**S-Carboxyethylcysteine**

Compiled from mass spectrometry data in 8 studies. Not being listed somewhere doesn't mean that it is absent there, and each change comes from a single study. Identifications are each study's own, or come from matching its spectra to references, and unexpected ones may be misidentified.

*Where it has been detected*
blood plasma (Homo sapiens)  6 studies
cecum (Mus musculus with Escherichia coli)  1 study
cecum (Mus musculus)  1 study
feces (microbial community with Homo sapiens)  1 study

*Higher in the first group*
current smokers vs never smokers — blood plasma of adults aged 40-80 years from the SPIROMICS cohort — 3× (n=57)
Day 2 vs Day 0 after enrollment — EDTA plasma of adults with moderate to severe ARDS — 3.9× (n=130)

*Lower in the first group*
week 2 vs week 1 after diagnosis — stool of people with primary Clostridioides difficile infection — 2.4× (n=46)
week 4 vs week 1 after diagnosis — stool of people with primary Clostridioides difficile infection — 4.6× (n=36)